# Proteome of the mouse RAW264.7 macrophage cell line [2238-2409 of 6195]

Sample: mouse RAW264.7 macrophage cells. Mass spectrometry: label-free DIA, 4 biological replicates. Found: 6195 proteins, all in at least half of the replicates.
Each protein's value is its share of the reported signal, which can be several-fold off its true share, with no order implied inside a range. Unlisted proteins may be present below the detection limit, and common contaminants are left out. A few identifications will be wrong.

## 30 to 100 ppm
Aak1; Abcb7; Abi2/Abi1; Acap2; Acsl1; Adnp; Afg3l1; Agpat5; Ap3d1; Ap3s2; Arhgap30; Arid1a; Arl3; Ash2l; Atp2b4; Atxn2.
Auh; Aurkaip1; Camk1; Casp6; Casp9; Cdc73; Cdk5; Cebpb; Cers6; Chmp5; Ckap5; Cnot1; Cops2; Cops5; Cox6a1; Cpd.
Cpox; Cpsf2; Cpt2; Cryl1; Cstf1; Ctbp1; Ctcf; Cttnbp2nl; Ctu2; Cul4b; Cwc27; Dcaf8; Dcun1d5; Dhx30; Dnajc11; Dock7.
Drap1; Dynlrb1; Ech1; Eef1akmt1; Eif1ad; Elp1; Eml2; Exosc4; Fmr1; Foxk1; Gaa; Gak; Gipc1; Git1; Glb1; Gnl1.
Gnl2; Golga5; Gorasp2; Gtf2b; Gys1; Hat1; Heatr3; Hgs; Hirip3; Hmox1; Hspa1b/Hspa1a; Igsf8; Irag2; Itsn2; Kifc1; Kpna6.
Krr1; Lin7c; Lpl; Ly9; Mbd2; Mbd3; Me1; Mepce; Mfsd10; Mia3; Mphosph10; Mrpl30; Mrpl32; Mrpl45; Mrps18b; Mrps31.
Mrps33; Mta1; Mtatp8; Mtch1; Mtss1; Myo18a; Myo5a; Nae1; Ndufa5; Ndufs4; Nfkb1; Nfkb2; Nipsnap3b; Nnt; Noc3l; Nploc4.
Ntan1; Nudt9; Nup210; Ogfr; Pde2a; Pgm3; Phpt1; Pigk; Plcb3; Pold3; Ppm1b; Ppp4r1; Prkacb; Prpf38a; Prune2; Ptk2b.
Ptpn12; Ptrh2; Pum3; Qtrt1; Rbm15; Rbm26; Rbms3/Rbms1; Rfc1; Rgs19; Rigi; Riox2; Rnaseh2c; Rpf1; Rpusd4; Sec61g; Skp1.
Slc37a2; Slx9; Snap29; Snrpc; Spp1; Stam2; Tbc1d10b; Tbl3; Tmx2; Tram1; Trmt1; Tsfm; Ttn; Tubb2a/Tubb2b; Txlna; Ube2a.
Ube2f; Ube4b; Ubl4a; Uhrf1; Unc45a; Uqcc2; Vamp4; Vmp1; Vps25; Wdr91; Yipf3; Zc3h14.